## purT, Formate-dependent phosphoribosylglycinamide formyltransferase, Escherichia coli [P33221]

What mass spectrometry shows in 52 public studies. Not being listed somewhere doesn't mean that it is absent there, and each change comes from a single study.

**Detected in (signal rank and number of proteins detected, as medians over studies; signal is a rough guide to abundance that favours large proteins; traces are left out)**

- cultured cells	no. 360 of 1800 (46 studies, middle half 270 to 1000)
- biofilm	no. 460 of 2100 (2 studies, 430 to 480)
- cultured cells (Escherichia coli with Escherichia virus T7)	no. 1500 of 2700 (1 study)
- SNU-C5 cells (Homo sapiens with Escherichia coli)	no. 6100 of 9100 (1 study)

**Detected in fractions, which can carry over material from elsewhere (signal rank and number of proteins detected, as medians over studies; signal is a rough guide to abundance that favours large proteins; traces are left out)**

- cultured cells, soluble fraction	no. 160 of 2100 (1 study)
- cultured cells, OOPS interphase	no. 140 of 1100 (1 study)
- culture medium (Escherichia phage lambda with Escherichia coli)	no. 230 of 1500 (1 study)
- cultured cells, protein aggregates	no. 630 of 2400 (1 study)
- cultured cells, insoluble fraction	no. 620 of 2100 (1 study)

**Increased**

- editing-deficient IleRS vs wild-type IleRS, both with clpB deletion and valine added, in Escherichia coli K-12 cells: 1.6× (n=4)
- exponential phase vs lag phase, in Escherichia coli K-12 DH5α cells grown in M9LB medium: 1.4× (n=3)
- exponential phase vs lag phase, in OOPS interphase (protein-RNA adducts) from UV-cross-linked Escherichia coli K-12 DH5α cells grown in M9LB medium: 1.3× (n=3)
- RNase digestion vs no RNase, in OOPS interphase (protein-RNA adducts) from UV-cross-linked Escherichia coli cells: 2× (n=4)
- lon E240K suppressor vs rnpA49 parent, both at 30 C, in Escherichia coli K-12 MG1655 cultures: 1.4× (n=2)
- lon E240K suppressor vs rnpA49 parent, both at 40 C, in Escherichia coli K-12 MG1655 cultures: 1.7× (n=2)
- 5x rnpA49 amplification vs rnpA49 parent, both at 30 C, in Escherichia coli K-12 MG1655 cultures: 1.5× (n=2)
- 5x rnpA49 amplification vs rnpA49 parent, both at 40 C, in Escherichia coli K-12 MG1655 cultures: 2.2× (n=2)
- glucose plus casamino acids vs glucose only, wild type, in Escherichia coli BW25113 cells grown in M9 minimal medium: 1.5× (n=3)
- glucose plus casamino acids vs glucose only, strain LY177, in Escherichia coli cells grown in M9 minimal medium: 1.7× (n=3)
- evolved clones after 18 rounds of adaptive evolution vs starting unevolved strain, in engineered fermentation-deficient Escherichia coli CM15 strain expressing the rBOX fatty-alcohol pathway, grown on glucose in M9 medium: 2.4× (n=3)
- EPEC-0 infection (2 h) vs uninfected, in human SNU-C5 colorectal cancer cells: 2.7× (n=2)
- EPEC-1 infection (2 h) vs uninfected, in human SNU-C5 colorectal cancer cells: 11× (n=2)
- EPEC-2 infection (2 h) vs uninfected, in human SNU-C5 colorectal cancer cells: 9.4× (n=2)
- EPEC-1 TirAA infection (2 h) vs uninfected, in human SNU-C5 colorectal cancer cells: 13× (n=2)

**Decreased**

- human serum vs RPMI medium, 2 h, in Escherichia coli clinical strain B36 cells: 6.9× (n=6)
- human serum vs RPMI medium, 2 h, in Escherichia coli clinical strain MS14384 cells: 2.8× (n=6)
- human serum vs RPMI medium, 2 h, in Escherichia coli clinical strain MS14387 cells: 5.5× (n=6)